Rexo2 (Oligoribonuclease, mitochondrial) in Cricetulus griseus

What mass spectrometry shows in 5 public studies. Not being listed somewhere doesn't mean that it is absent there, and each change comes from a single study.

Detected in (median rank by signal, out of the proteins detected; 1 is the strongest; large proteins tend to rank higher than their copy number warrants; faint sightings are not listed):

  CHO-K1 cells; rank 650 of 3700 (4 studies, 150 to 840)
  CHO-K1GS cells; rank 950 of 4700 (1 study)

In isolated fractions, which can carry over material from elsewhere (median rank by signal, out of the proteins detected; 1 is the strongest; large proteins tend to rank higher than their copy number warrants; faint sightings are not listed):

  CHO cells, culture medium; rank 280 of 1400 (1 study)

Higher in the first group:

  stationary phase (168 h) vs exponential growth phase (96 h) — non-antibody-producing CHO-K1GS cells grown in shake-flask culture — 1.8x (n=4)